Homo sapiens ANXA8L1, Annexin A8-like protein 1

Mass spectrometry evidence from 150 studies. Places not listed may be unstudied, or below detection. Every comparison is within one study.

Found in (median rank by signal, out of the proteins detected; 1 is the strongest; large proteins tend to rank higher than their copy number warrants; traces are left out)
  skin organoid epidermis — #98 of 7100 (1 study)
  SCC61 cells — #99 of 3300 (1 study)
  SQ20B cells — #110 of 3200 (1 study)
  HBEC3-KT cells — #130 of 4600 (1 study)
  HaCaT cells (Homo sapiens with Human alphaherpesvirus 1) — #160 of 5800 (1 study)
  Hs 766T cells — #120 of 2400 (2 studies, 91 to 140)
  oral squamous cell carcinoma — #170 of 4600 (1 study)
  urothelial cells — #270 of 7500 (1 study)
  buccal epithelial cells — #68 of 440 (1 study)
  urothelial cells (Homo sapiens with BK polyomavirus) — #280 of 7500 (1 study)
  tumor interstitial fluid — #190 of 2200 (1 study)
  JSQ-3 cells — #280 of 3300 (1 study)
  HaCaT cells — #340 of 3900 (6 studies, 160 to 630)
  keratinocytes — #360 of 4100 (4 studies, 120 to 820)
  esophageal epithelium — #290 of 2500 (1 study)
  gingival crevicular fluid (Homo sapiens with microbial community) — #300 of 2500 (1 study)
  HPDE cells — #320 of 2500 (1 study)
  NCI-H292 cells — #510 of 6000 (1 study)
  BxPC-3 cells — #350 of 2400 (1 study)
  gingiva — #310 of 1400 (1 study)
  amnion — #390 of 2100 (1 study)
  breast — #740 of 7300 (1 study)
  BeWo b30 cells — #660 of 4000 (1 study)
  alveolar type 2 epithelial cells — #540 of 2600 (1 study)
  bronchial epithelial cells — #680 of 3700 (1 study)
  A549 cells (Homo sapiens with Influenza B virus) — #840 of 5300 (1 study)
  HGEK-16 gingival keratinocytes (Homo sapiens with Aggregatibacter actinomycetemcomitans) — #670 of 3300 (1 study)
  KYSE-270 cells — #1100 of 8300 (1 study)
  MCF10A cells — #1000 of 6800 (6 studies, 460 to 1700)
  mammary epithelial and breast cancer cell lines — #810 of 4300 (1 study)
  ACH-3P cells — #630 of 2600 (1 study)
  HGEK-16 gingival keratinocytes (Homo sapiens with Aggregatibacter aphrophilus with Aggregatibacter actinomycetemcomitans) — #720 of 3300 (1 study)
  ocular surface — #500 of 1600 (1 study)
  stratum corneum — #810 of 3500 (1 study)
  esophagus — #800 of 3400 (3 studies, 220 to 1200)
  skin — #750 of 2900 (11 studies, middle half 500 to 1300)
  melanoma — #1100 of 6100 (2 studies, 890 to 1400)
  HGEK-16 gingival keratinocytes (Homo sapiens with Aggregatibacter aphrophilus) — #830 of 3300 (1 study)
  HepaRG cells — #710 of 2200 (2 studies, 390 to 1000)
  HGEK-16 gingival keratinocytes — #860 of 3100 (1 study)
  A431 cells — #1300 of 6200 (2 studies, 180 to 2400)
  head and neck squamous cell carcinoma tumor — #1700 of 9200 (1 study)
  H292 cells — #800 of 1700 (1 study)
  lung tumor — #1600 of 6800 (2 studies, 1400 to 1800)
  tear fluid — #1000 of 2700 (2 studies, 900 to 1200)
  tear fluid and conjunctival cells — #690 of 1100 (1 study)
  SiHa cells — #810 of 1400 (1 study)
  cholangiocytes — #1900 of 7500 (1 study)
  honeycomb cyst airway — #1300 of 3500 (1 study)
  SKOV3-IP1 cells — #1800 of 6300 (1 study)
  A549 cells (Homo sapiens with Human adenovirus C serotype 5) — #1800 of 5600 (1 study)
  GAMG cells — #2000 of 7400 (1 study)
  PNT1A cells — #1800 of 5300 (1 study)
  nasal mucosa — #1600 of 4000 (1 study)
  BEAS-2B cells — #1700 of 4400 (2 studies, 91 to 3400)
  NCI-H1568 cells — #2300 of 7200 (1 study)
  oral squamous cell carcinoma tissue — #1100 of 1700 (1 study)
  organotypic epidermis — #2300 of 6700 (1 study)
  SCC13 cells — #1900 of 4400 (1 study)
  visceral adipose tissue — #1400 of 2300 (1 study)
  N/TERT keratinocytes — #2100 of 4700 (1 study)
  MDA-MB-231 cells — #2300 of 5400 (8 studies, middle half 1800 to 3200)
  HMC3 cells — #2900 of 8200 (1 study)
  small airway — #1600 of 2600 (1 study)
  bronchoalveolar lavage fluid — #1900 of 3300 (2 studies, 1300 to 2400)
  trophoblast stem cells — #2200 of 4400 (1 study)
  epithelium overlying fibroblastic foci — #1600 of 2500 (1 study)
  U2OS cells — #2900 of 7600 (5 studies, 1500 to 5200)
  MDA-MB-468 cells — #2500 of 5400 (2 studies, 470 to 4500)
  H226 cells — #1900 of 3100 (1 study)
  metastatic pancreatic ductal adenocarcinoma tumor — #2900 of 7000 (1 study)
  placental villi (Homo sapiens with Zika virus) — #2000 of 3200 (1 study)
  SeAx cells — #2100 of 3500 (1 study)
  SCC-25 cells — #2000 of 3300 (1 study)
  Calu-3 cells (Homo sapiens with Severe acute respiratory syndrome coronavirus 2) — #3100 of 7400 (1 study)
  A549 cells — #3100 of 7300 (14 studies, middle half 2300 to 3500)
  Calu-3 cells — #3200 of 7400 (1 study)
  placental villi — #2200 of 3200 (1 study)
  choroid plexus organoids — #3200 of 6300 (1 study)
  A549 cells (Homo sapiens with Influenza A virus) — #3900 of 8800 (2 studies, 3400 to 4500)
  gastric cancer cell lines — #3900 of 7500 (1 study)
  HepG2 cells — #4200 of 7800 (1 study)
  Capan-2 cells — #3300 of 4900 (1 study)
  ARPE-19 cells — #4400 of 8300 (1 study)
  placenta barrier model — #4100 of 7000 (1 study)
  astrocytes (Homo sapiens with Severe acute respiratory syndrome coronavirus 2) — #3700 of 5600 (1 study)
  lung — #4600 of 8300 (2 studies, 3700 to 5400)
  dermal fibroblasts — #3800 of 5700 (1 study)
  SW1990 cells — #4700 of 7000 (1 study)
  MCF7 and T47D cells — #5000 of 7400 (1 study)
  SNU-C5 cells — #5400 of 8000 (1 study)
  SNU-C5 cells (Homo sapiens with Escherichia coli) — #5800 of 9100 (1 study)

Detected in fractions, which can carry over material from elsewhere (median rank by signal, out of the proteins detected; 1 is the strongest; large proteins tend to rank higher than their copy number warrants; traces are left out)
  skin, amyloid fibril extract — #84 of 1900 (1 study)
  MDA-MB-468 cells, culture medium — #250 of 2400 (1 study)
  HaCaT cells, culture medium — #180 of 660 (1 study)
  MCF10A cells, extracellular vesicles — #360 of 2100 (1 study)
  bronchial epithelial cells, mucus — #560 of 4000 (1 study)
  keratinocytes, culture medium — #350 of 1400 (2 studies, 340 to 370)
  nasal epithelial cells, mucus — #600 of 4000 (1 study)
  ascites, extracellular vesicles — #570 of 2900 (1 study)
  amniotic fluid, extracellular vesicles — #960 of 3400 (1 study)

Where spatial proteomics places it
  cytosol — NCI-H1975 cells, NCI-H2009 cells, SGBS preadipocytes, CFBE41o- cells, A549 cells

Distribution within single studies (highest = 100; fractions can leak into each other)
  KYSE-270 cells 100
  CAL-33 cells 100, Jurkat cells 20, HEK293T cells 17, SK-N-AS cells 7
  U2OS cells 100, RPE1 cells 5, HEK293T cells 3, HCT116 cells 3
  fractions of MDA-MB-231 cells: large extracellular vesicles 100, motile vesicles 19, small extracellular vesicles 17, blebbisomes 11

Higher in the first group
  gefitinib (48 h) vs untreated, both with control siRNA, in human A431 epidermoid carcinoma cells: 1.5× (n=3)
  gefitinib (48 h) vs untreated, both with BCL6 siRNA, in human A431 epidermoid carcinoma cells: 1.6× (n=3)
  bleomycin (60 ug/mL, 72 h) vs DMSO control, in human A549 lung adenocarcinoma cells: 3.1× (n=5)
  dexamethasone (1 µM, 48 h) vs untreated, in human A549 lung adenocarcinoma cells: 2.8× (n=4)
  cisplatin vs dimethylformamide vehicle, in human A549 lung carcinoma cells: 2.2× (n=5)
  SARS-CoV-2 infection vs mock, in primary human brain astrocytes cultured from healthy cortical tissue: 2.2× (n=3)
  HIV-1 and SARS-CoV-2 co-infection vs mock, in primary human brain astrocytes cultured from healthy cortical tissue: 1.8× (n=3)
  Torin vs DMSO, in cultured human cells (FamC set): 1.6× (n=4)
  high-dose deoxynivalenol vs DMSO vehicle, in differentiated human HepaRG hepatocyte-like cells: 1.8× (n=4)
  RSL3 vs vehicle (DMSO), in human HT-1080 fibrosarcoma cells: 1.3× (n=3)
  day 60 vs day 5 of maturation, cTnC D65A mutant, in human iPSC-derived cardiomyocytes: quantified only in D65A day 60 flat (n=3)
  passage 0 vs day 17 of differentiation, in human induced pluripotent stem cells differentiated into keratinocytes in culture: 2.3× (n=5)
  squamous cell carcinoma vs adenocarcinoma, in early-stage non-small cell lung cancer tumours: 3.5× (n=32)
  CD44 siRNA knockdown vs control, in human MDA-MB-231 breast cancer cells: 1.3× (n=3)
  500 nM decitabine vs untreated, in human SKOV3-IP1 ovarian cancer cells: 2.4× (n=3)

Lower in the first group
  22Rv1 prostate cancer cells vs benign RWPE-1 cells, both in MEM, in human 22Rv1 prostate cancer cells vs human RWPE-1 benign prostate epithelial cells: quantified only in RWPE-1 MEM (n=3)
  Torin plus ATR inhibitor vs Torin alone, in cultured human cells (FamC set): 1.4× (n=4)
  toxic epidermal necrolysis vs healthy skin, in pan-cytokeratin-positive keratinocytes laser-microdissected from FFPE skin biopsies of people: 1.6× (n=5)
  Barrett's esophagus vs normal esophagus, in esophageal biopsies from humans: 4.6× (n=5)
  5 µM tebufenpyrad vs DMSO control, 24 h, in differentiated human HepaRG liver cells: 2.1× (n=3)
  10 µM tebufenpyrad vs DMSO control, 24 h, in differentiated human HepaRG liver cells: 2× (n=3)
  10 µM tebufenpyrad vs DMSO, 24 h, in differentiated human HepaRG liver cells: 1.6× (n=3)
  LNCaP prostate cancer cells vs benign RWPE-1 cells, both in MEM, in human LNCaP prostate cancer cells vs human RWPE-1 benign prostate epithelial cells: quantified only in RWPE-1 MEM (n=3)
  TR-57 (150 nM, 48 h) vs DMSO vehicle, in human MDA-MB-231 triple-negative breast cancer cells: 1.5× (n=11)
  PC3 prostate cancer cells vs benign RWPE-1 cells, both in MEM, in human PC3 prostate cancer cells vs human RWPE-1 benign prostate epithelial cells: quantified only in RWPE-1 MEM (n=3)
  late-stage vs early-stage model, in bioprinted 3D vascularized placenta barrier tissue models made from primary human trophoblasts and stroma cells: 2.8× (n=3)
  2 days after wounding vs 1 day after wounding, in full-thickness skin biopsies from leg wounds of healthy older adults: 1.4× (n=14)
  TBXT-inhibiting DARPin D4 vs control DARPin E3_5, both with non-targeting sgRNA, in human UM-Chor1 chordoma cells expressing Cas9: 4.6× (n=3)
  TBXT-inhibiting DARPin D4 vs control DARPin E3_5, both with IGFBP3 knockout, in human UM-Chor1 chordoma cells expressing Cas9: 3.9× (n=3)

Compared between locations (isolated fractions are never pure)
  cultured fibroblasts vs cultured keratinocytes, in Homo sapiens: quantified only in keratinocytes (n=5)
  FOXJ1-positive vs FOXJ1-negative epithelium, in laser-microdissected epithelial cells from human fallopian tube lesions and high-grade serous carcinoma: 2.6× higher (n=25)